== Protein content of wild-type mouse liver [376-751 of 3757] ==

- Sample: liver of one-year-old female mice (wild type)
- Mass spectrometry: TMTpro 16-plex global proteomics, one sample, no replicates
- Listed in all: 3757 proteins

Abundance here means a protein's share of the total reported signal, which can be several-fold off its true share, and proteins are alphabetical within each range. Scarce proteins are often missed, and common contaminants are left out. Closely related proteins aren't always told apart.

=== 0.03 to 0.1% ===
- Aars1 Alanine--tRNA ligase, cytoplasmic
- Abhd14b Putative protein-lysine deacylase ABHD14B
- Acaca Acetyl-CoA carboxylase 1
- Acot13 Acyl-coenzyme A thioesterase 13
- Acot2 Acyl-coenzyme A thioesterase 2, mitochondrial
- Acox2 Peroxisomal acyl-coenzyme A oxidase 2
- Actn1 Alpha-actinin-1
- Actr3 Actin-related protein 3
- Ahsg Alpha-2-HS-glycoprotein
- Akr1b1 Aldo-keto reductase family 1 member B1
- Alad Delta-aminolevulinic acid dehydratase
- Aldh1a7 Aldehyde dehydrogenase, cytosolic 1
- Aldh1b1 Aldehyde dehydrogenase X, mitochondrial
- Aldh5a1 Succinate-semialdehyde dehydrogenase, mitochondrial
- Amacr Alpha-methylacyl-CoA racemase
- Ank1 Ankyrin-1
- Anxa4 Annexin A4
- Anxa7 Annexin A7
- Ap2a2 AP-2 complex subunit alpha-2
- Ap2m1 AP-2 complex subunit mu
- Apob Apolipoprotein B-100
- Arpc2 Actin-related protein 2/3 complex subunit 2
- Atad3a ATPase family AAA domain-containing protein 3A
- Atic Bifunctional purine biosynthesis protein ATIC
- Bcap31 B-cell receptor-associated protein 31
- Ca2 Carbonic anhydrase 2
- Cap1 Adenylyl cyclase-associated protein 1
- Chdh Choline dehydrogenase, mitochondrial
- Clybl Citramalyl-CoA lyase, mitochondrial
- Cndp2 Cytosolic non-specific dipeptidase
- Cp Ceruloplasmin
- Cpox Oxygen-dependent coproporphyrinogen-III oxidase, mitochondrial
- Cpt1a Carnitine O-palmitoyltransferase 1, liver isoform
- Ctnna1 Catenin alpha-1
- Ctsb Cathepsin B
- Ctsd Cathepsin D
- Cyb5b Cytochrome b5 type B
- Cyp27a1 Sterol 26-hydroxylase, mitochondrial
- Cyp2c54 Cytochrome P450 2C54
- Dars1 Aspartate--tRNA ligase, cytoplasmic
- Ddb1 DNA damage-binding protein 1
- Ddost Dolichyl-diphosphooligosaccharide--protein glycosyltransferase 48 kDa subunit
- Ddx1 ATP-dependent RNA helicase DDX1
- Ddx5 Probable ATP-dependent RNA helicase DDX5
- Dhdh Trans-1,2-dihydrobenzene-1,2-diol dehydrogenase
- Dhrs4 Dehydrogenase/reductase SDR family member 4
- Dnm1l Dynamin-1-like protein
- Dpp3 Dipeptidyl peptidase 3
- Dstn Destrin
- Eef1d Elongation factor 1-delta
- Ehd1 EH domain-containing protein 1
- Eif2s2 Eukaryotic translation initiation factor 2 subunit 2
- Eif5a Eukaryotic translation initiation factor 5A-1
- Esd S-formylglutathione hydrolase
- Farsb Phenylalanine--tRNA ligase beta subunit
- Fech Ferrochelatase, mitochondrial
- Fgb Fibrinogen beta chain
- Fgg Fibrinogen gamma chain
- Fkbp4 Peptidyl-prolyl cis-trans isomerase FKBP4
- Fmo3 Flavin-containing monooxygenase 3
- Galm Galactose mutarotase
- Ganab Neutral alpha-glucosidase AB
- Gcn1 Stalled ribosome sensor GCN1
- Gldc Glycine dehydrogenase (decarboxylating), mitochondrial
- Glod4 Glyoxalase domain-containing protein 4
- Gls2 Glutaminase liver isoform, mitochondrial
- Gpd2 Glycerol-3-phosphate dehydrogenase, mitochondrial
- Gpt Alanine aminotransferase 1
- Grhpr Glyoxylate reductase/hydroxypyruvate reductase
- Gsta4 Glutathione S-transferase A4
- Gstt2 Glutathione S-transferase theta-2
- Gulo L-gulonolactone oxidase
- H2ac20 Histone H2A type 2-C
- H2ax Histone H2AX
- H3c1 Histone H3.1
- Hagh Hydroxyacylglutathione hydrolase, mitochondrial
- Hibadh 3-hydroxyisobutyrate dehydrogenase, mitochondrial
- Hmgb1 High mobility group protein B1
- Hnrnpa3 Heterogeneous nuclear ribonucleoprotein A3
- Hnrnpab Heterogeneous nuclear ribonucleoprotein A/B
- Hnrnpc Heterogeneous nuclear ribonucleoproteins C1/C2
- Hnrnpf Heterogeneous nuclear ribonucleoprotein F
- Hnrnpm Heterogeneous nuclear ribonucleoprotein M
- Hsd17b10 3-hydroxyacyl-CoA dehydrogenase type-2
- Hsd17b13 17-beta-hydroxysteroid dehydrogenase 13
- Hsdl2 Hydroxysteroid dehydrogenase-like protein 2
- Hspa4l Heat shock 70 kDa protein 4L
- Idh3a Isocitrate dehydrogenase [NAD] subunit alpha, mitochondrial
- Igkc Immunoglobulin kappa constant
- Iqgap1 Ras GTPase-activating-like protein IQGAP1
- Kng1 Kininogen-1
- Kpnb1 Importin subunit beta-1
- Lactb2 Endoribonuclease LACTB2
- Lamc1 Laminin subunit gamma-1
- Lima1 LIM domain and actin-binding protein 1
- Lman1 Protein ERGIC-53
- Lmnb1 Lamin-B1
- Lmnb2 Lamin-B2
- Lrp1 Prolow-density lipoprotein receptor-related protein 1
- Lta4h Leukotriene A-4 hydrolase
- Macf1 Microtubule-actin cross-linking factor 1, isoforms 1/2/3/4
- Mccc1 Methylcrotonoyl-CoA carboxylase subunit alpha, mitochondrial
- Mettl26 Methyltransferase-like 26
- Msra Mitochondrial peptide methionine sulfoxide reductase
- Mtarc1 Mitochondrial amidoxime-reducing component 1
- Mtco2 Cytochrome c oxidase subunit 2
- Mvp Major vault protein
- Myh10 Myosin-10
- Myo1b Unconventional myosin-Ib
- Naca Nascent polypeptide-associated complex subunit alpha, muscle-specific form
- Nampt Nicotinamide phosphoribosyltransferase
- Ndrg2 Protein NDRG2
- Ndufa4 Cytochrome c oxidase subunit NDUFA4
- Ndufa9 NADH dehydrogenase [ubiquinone] 1 alpha subcomplex subunit 9, mitochondrial
- Ndufs3 NADH dehydrogenase [ubiquinone] iron-sulfur protein 3, mitochondrial
- Ndufs4 NADH dehydrogenase [ubiquinone] iron-sulfur protein 4, mitochondrial
- Ndufv1 NADH dehydrogenase [ubiquinone] flavoprotein 1, mitochondrial
- Nipsnap1 Protein NipSnap homolog 1
- Nipsnap3b Protein NipSnap homolog 3B
- Nme2 Nucleoside diphosphate kinase B
- Npm1 Nucleophosmin
- Oplah 5-oxoprolinase
- Pa2g4 Proliferation-associated protein 2G4
- Papss2 Bifunctional 3'-phosphoadenosine 5'-phosphosulfate synthase 2
- Pcbp1 Poly(rC)-binding protein 1
- Pcyt2 Ethanolamine-phosphate cytidylyltransferase
- Pdcd6ip Programmed cell death 6-interacting protein
- Pdha1 Pyruvate dehydrogenase E1 component subunit alpha, somatic form, mitochondrial
- Pebp1 Phosphatidylethanolamine-binding protein 1
- Pecr Peroxisomal trans-2-enoyl-CoA reductase
- Pgd 6-phosphogluconate dehydrogenase, decarboxylating
- Phyh Phytanoyl-CoA dioxygenase, peroxisomal
- Pipox Peroxisomal sarcosine oxidase
- Plg Plasminogen
- Pnp Purine nucleoside phosphorylase
- Ppa2 Inorganic pyrophosphatase 2, mitochondrial
- Ppp2r1a Serine/threonine-protein phosphatase 2A 65 kDa regulatory subunit A alpha isoform
- Prdx3 Thioredoxin-dependent peroxide reductase, mitochondrial
- Prep Prolyl endopeptidase
- Prodh Proline dehydrogenase 1, mitochondrial
- Psma1 Proteasome subunit alpha type-1
- Psma6 Proteasome subunit alpha type-6
- Psma7 Proteasome subunit alpha type-7
- Psmc1 26S proteasome regulatory subunit 4
- Psmc2 26S proteasome regulatory subunit 7
- Psmc3 26S proteasome regulatory subunit 6A
- Psmc4 26S proteasome regulatory subunit 6B
- Psmd1 26S proteasome non-ATPase regulatory subunit 1
- Psmd11 26S proteasome non-ATPase regulatory subunit 11
- Psmd2 26S proteasome non-ATPase regulatory subunit 2
- Psmd3 26S proteasome non-ATPase regulatory subunit 3
- Ptbp1 Polypyrimidine tract-binding protein 1
- Pter N-acetyltaurine hydrolase
- Rab7a Ras-related protein Rab-7a
- Rpl10 Large ribosomal subunit protein uL16
- Rpl10a Large ribosomal subunit protein uL1
- Rpl12 Large ribosomal subunit protein uL11
- Rpl26 Large ribosomal subunit protein uL24
- Rpl4 Large ribosomal subunit protein uL4
- Rplp2 Large ribosomal subunit protein P2
- Rps20 Small ribosomal subunit protein uS10
- Rps27a Ubiquitin-ribosomal protein eS31 fusion protein
- Rps3a Small ribosomal subunit protein eS1
- Rps6 Small ribosomal subunit protein eS6
- Rpsa Small ribosomal subunit protein uS2
- Scpep1 Retinoid-inducible serine carboxypeptidase
- Sec14l4 SEC14-like protein 4
- Sec23a Protein transport protein Sec23A
- Sec31a Protein transport protein Sec31A
- Septin9 Septin-9
- Serpinb6 Serpin B6
- Sfpq Splicing factor, proline- and glutamine-rich
- Slc25a20 Mitochondrial carnitine/acylcarnitine carrier protein
- Slc25a3 Solute carrier family 25 member 3
- Slc4a1 Band 3 anion transport protein
- Spr Sepiapterin reductase
- Sqor Sulfide:quinone oxidoreductase, mitochondrial
- St13 Hsc70-interacting protein
- Stard10 START domain-containing protein 10
- Stt3a Dolichyl-diphosphooligosaccharide--protein glycosyltransferase subunit STT3A
- Sult1a1 Sulfotransferase 1A1
- Sult1d1 Sulfotransferase 1 family member D1
- Suox Sulfite oxidase, mitochondrial
- Syncrip Heterogeneous nuclear ribonucleoprotein Q
- Tagln2 Transgelin-2
- Taldo1 Transaldolase
- Tars1 Threonine--tRNA ligase 1, cytoplasmic
- Tecr Very-long-chain enoyl-CoA reductase
- Thbs1 Thrombospondin-1
- Tln2 Talin-2
- Tomm70 Mitochondrial import receptor subunit TOM70
- Tpt1 Translationally-controlled tumor protein
- Trap1 Heat shock protein 75 kDa, mitochondrial
- Ttc38 Tetratricopeptide repeat protein 38
- Txndc5 Thioredoxin domain-containing protein 5
- Uqcrb Cytochrome b-c1 complex subunit 7
- Uqcrfs1 Cytochrome b-c1 complex subunit Rieske, mitochondrial
- Vars1 Valine--tRNA ligase
- Vdac2 Non-selective voltage-gated ion channel VDAC2
- Vdac3 Non-selective voltage-gated ion channel VDAC3
- Vps35 Vacuolar protein sorting-associated protein 35
- Wdr1 WD repeat-containing protein 1

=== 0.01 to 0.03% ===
- Abce1 ATP-binding cassette sub-family E member 1
- Acad10 Acyl-CoA dehydrogenase family member 10
- Acad9 Complex I assembly factor ACAD9, mitochondrial
- Acadsb Short/branched chain specific acyl-CoA dehydrogenase, mitochondrial
- Ahsa1 Activator of 90 kDa heat shock protein ATPase homolog 1
- Anp32a Acidic leucine-rich nuclear phosphoprotein 32 family member A
- Apeh Acylamino-acid-releasing enzyme
- Apoc1 Apolipoprotein C-I
- Arf5 ADP-ribosylation factor 5
- Arhgdia Rho GDP-dissociation inhibitor 1
- As3mt Arsenite methyltransferase
- Asph Aspartyl/asparaginyl beta-hydroxylase
- Atl3 Atlastin-3
- Atp5f1d ATP synthase F(1) complex subunit delta, mitochondrial
- Atp5mg ATP synthase F(0) complex subunit g, mitochondrial
- Bckdha 2-oxoisovalerate dehydrogenase subunit alpha, mitochondrial
- Bpnt1 3'(2'),5'-bisphosphate nucleotidase 1
- Bsg Basigin
- C1qbp Complement component 1 Q subcomponent-binding protein, mitochondrial
- Ca1 Carbonic anhydrase 1
- Capn2 Calpain-2 catalytic subunit
- Capzb F-actin-capping protein subunit beta
- Cbs Cystathionine beta-synthase
- Cbx3 Chromobox protein homolog 3
- Cdc42 Cell division control protein 42 homolog
- Cdv3 Protein CDV3
- Chchd3 MICOS complex subunit Mic19
- Cisd1 CDGSH iron-sulfur domain-containing protein 1
- Clic4 Chloride intracellular channel protein 4
- Cmbl Carboxymethylenebutenolidase homolog
- Cmpk1 UMP-CMP kinase
- Coasy Bifunctional coenzyme A synthase
- Col6a1 Collagen alpha-1(VI) chain
- Copb1 Coatomer subunit beta
- Copb2 Coatomer subunit beta'
- Coq8a Atypical kinase COQ8A, mitochondrial
- Cox5a Cytochrome c oxidase subunit 5A, mitochondrial
- Cse1l Exportin-2
- Ctnnb1 Catenin beta-1
- Ctsc Dipeptidyl peptidase 1
- Ctsz Cathepsin Z
- Cyc1 Cytochrome c1, heme protein, mitochondrial
- Cyp2c37 Cytochrome P450 2C37
- Cyp2c70 Cytochrome P450 2C70
- Cyp2f2 Cytochrome P450 2F2
- Cyp4a14 Cytochrome P450 4A14
- Dctn1 Dynactin subunit 1
- Dctn2 Dynactin subunit 2
- Dcxr L-xylulose reductase
- Ddah1 N(G),N(G)-dimethylarginine dimethylaminohydrolase 1
- Ddx39b Spliceosome RNA helicase Ddx39b
- Decr2 Peroxisomal 2,4-dienoyl-CoA reductase [(3E)-enoyl-CoA-producing]
- Dhrs1 Dehydrogenase/reductase SDR family member 1
- Dnaja1 DnaJ homolog subfamily A member 1
- Dnaja2 DnaJ homolog subfamily A member 2
- Dnajc3 DnaJ homolog subfamily C member 3
- Echdc1 Ethylmalonyl-CoA decarboxylase
- Echdc3 Enoyl-CoA hydratase domain-containing protein 3, mitochondrial
- Eea1 Early endosome antigen 1
- Eif2s1 Eukaryotic translation initiation factor 2 subunit 1
- Eif4b Eukaryotic translation initiation factor 4B
- Entpd5 Ectonucleoside triphosphate diphosphohydrolase 5
- Erp44 Endoplasmic reticulum resident protein 44
- Faah Fatty-acid amide hydrolase 1
- Fahd1 Oxaloacetate tautomerase FAHD1, mitochondrial
- Gclm Glutamate--cysteine ligase regulatory subunit
- Gda Guanine deaminase
- Glrx3 Glutaredoxin-3
- Gm4952 Glycine N-acyltransferase-like protein
- Gphn Gephyrin
- Gpt2 Alanine aminotransferase 2
- Gss Glutathione synthetase
- Gstm7 Glutathione S-transferase Mu 7
- Gstt3 Glutathione S-transferase theta-3
- H1-2 Histone H1.2
- H6pd GDH/6PGL endoplasmic bifunctional protein
- Hdgf Hepatoma-derived growth factor
- Hebp1 Heme-binding protein 1
- Hnrnpl Heterogeneous nuclear ribonucleoprotein L
- Hnrnpul2 Heterogeneous nuclear ribonucleoprotein U-like protein 2
- Hsd17b8 (3R)-3-hydroxyacyl-CoA dehydrogenase
- Hsph1 Heat shock protein 105 kDa
- Iars2 Isoleucine--tRNA ligase, mitochondrial
- Idi1 Isopentenyl-diphosphate Delta-isomerase 1
- Iigp1 Interferon-inducible GTPase 1
- Itgb1 Integrin beta-1
- Itih4 Inter alpha-trypsin inhibitor, heavy chain 4
- Kif5b Kinesin-1 heavy chain
- Kynu Kynureninase
- Lamb2 Laminin subunit beta-2
- Lars1 Leucine--tRNA ligase, cytoplasmic
- Lasp1 LIM and SH3 domain protein 1
- Ldhd Probable D-lactate dehydrogenase, mitochondrial
- Macroh2a1 Core histone macro-H2A.1
- Map4 Microtubule-associated protein 4
- Matr3 Matrin-3
- Myl12b Myosin regulatory light chain 12B
- Mylk Myosin light chain kinase, smooth muscle
- Myo1c Unconventional myosin-Ic
- Nadk2 NAD kinase 2, mitochondrial
- Nars1 Asparagine--tRNA ligase, cytoplasmic
- Ndufa12 NADH dehydrogenase [ubiquinone] 1 alpha subcomplex subunit 12
- Ndufa7 NADH dehydrogenase [ubiquinone] 1 alpha subcomplex subunit 7
- Ndufab1 Acyl carrier protein, mitochondrial
- Ndufs2 NADH dehydrogenase [ubiquinone] iron-sulfur protein 2, mitochondrial
- Ndufv2 NADH dehydrogenase [ubiquinone] flavoprotein 2, mitochondrial
- Nherf1 Na(+)/H(+) exchange regulatory cofactor NHE-RF1
- Nqo2 Ribosyldihydronicotinamide dehydrogenase [quinone]
- Ola1 Obg-like ATPase 1
- Paics Bifunctional phosphoribosylaminoimidazole carboxylase/phosphoribosylaminoimidazole succinocarboxamide synthetase
- Pbld1 Phenazine biosynthesis-like domain-containing protein 1
- Pcbd1 Pterin-4-alpha-carbinolamine dehydratase
- Pgls 6-phosphogluconolactonase
- Plpbp Pyridoxal phosphate homeostasis protein
- Pmm2 Phosphomannomutase 2
- Ppid Peptidyl-prolyl cis-trans isomerase D
- Prkcsh Glucosidase 2 subunit beta
- Prodh2 Hydroxyproline dehydrogenase
- Prxl2a Peroxiredoxin-like 2A
- Psma2 Proteasome subunit alpha type-2
- Psma5 Proteasome subunit alpha type-5
- Psmc5 26S proteasome regulatory subunit 8
- Psmd13 26S proteasome non-ATPase regulatory subunit 13
- Psmd6 26S proteasome non-ATPase regulatory subunit 6
- Q91V76 Ester hydrolase C11orf54 homolog
- Rab11b Ras-related protein Rab-11B
- Rab1b Ras-related protein Rab-1B
- Rangap1 Ran GTPase-activating protein 1
- Rap1b Ras-related protein Rap-1b
- Rars1 Arginine--tRNA ligase, cytoplasmic
- Rmdn1 Regulator of microtubule dynamics protein 1
- Rpl18a Large ribosomal subunit protein eL20
- Rpl21 Large ribosomal subunit protein eL21
- Rpl23a Large ribosomal subunit protein uL23
- Rpl27 Large ribosomal subunit protein eL27
- Rpl30 Large ribosomal subunit protein eL30
- Rpl31 Large ribosomal subunit protein eL31
- Rpl5 Large ribosomal subunit protein uL18
- Rps11 Small ribosomal subunit protein uS17
- Rps12 Small ribosomal subunit protein eS12
- Rps15a Small ribosomal subunit protein uS8
- Rps18 Small ribosomal subunit protein uS13
- Rps23 Small ribosomal subunit protein uS12
- Rps5 Small ribosomal subunit protein uS7
- Rps8 Small ribosomal subunit protein eS8
- Rsu1 Ras suppressor protein 1
- Sars1 Serine--tRNA ligase, cytoplasmic
- Sec61a1 Protein transport protein Sec61 subunit alpha isoform 1
- Serpina1d Alpha-1-antitrypsin 1-4
- Serpinb1a Leukocyte elastase inhibitor A
- Sfxn1 Sideroflexin-1
- Slc25a10 Mitochondrial dicarboxylate carrier
- Slc25a11 Mitochondrial 2-oxoglutarate/malate carrier protein
- Slc38a3 Sodium-coupled neutral amino acid transporter 3
- Slco1b2 Solute carrier organic anion transporter family member 1B2
- Snrnp200 U5 small nuclear ribonucleoprotein 200 kDa helicase
- Sorbs2 Sorbin and SH3 domain-containing protein 2
- Ssb Lupus La protein homolog
- Ssr3 Translocon-associated protein subunit gamma
- Tardbp TAR DNA-binding protein 43
- Timm44 Mitochondrial import inner membrane translocase subunit TIM44
- Tmed10 Transmembrane emp24 domain-containing protein 10
- Tmed2 Transmembrane emp24 domain-containing protein 2
- Tmt1b Thiol S-methyltransferase TMT1B
- Tpm3 Tropomyosin alpha-3 chain
- Tpp2 Tripeptidyl-peptidase 2
- Tpr Nucleoprotein TPR
- Txnrd1 Thioredoxin reductase 1, cytoplasmic
- Uggt1 UDP-glucose:glycoprotein glucosyltransferase 1
- Ugt3a2 UDP-glucuronosyltransferase 3A2
- Usp5 Ubiquitin carboxyl-terminal hydrolase 5
- Vapb Vesicle-associated membrane protein-associated protein B
- Vwa5a von Willebrand factor A domain-containing protein 5A
- Yars1 Tyrosine--tRNA ligase, cytoplasmic